Title: UDP-glucose 6-dehydrogenase (ugdh) in Danio rerio

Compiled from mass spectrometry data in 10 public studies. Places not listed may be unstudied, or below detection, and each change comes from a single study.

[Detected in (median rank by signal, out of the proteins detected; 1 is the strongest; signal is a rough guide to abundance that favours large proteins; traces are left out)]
liver | #320 of 3000 (2 studies, 170 to 470)
gastrointestinal tract | #400 of 1700 (1 study)
PAC2 cells | #1300 of 6400 (1 study)
sperm | #1200 of 4700 (1 study)
endothelial cells | #1300 of 2000 (1 study)
embryo | #1600 of 2700 (2 studies, 1000 to 2200)
larval trunk | #2600 of 5700 (1 study)
ventricle | #2700 of 5000 (1 study)
atrium | #2900 of 5300 (1 study)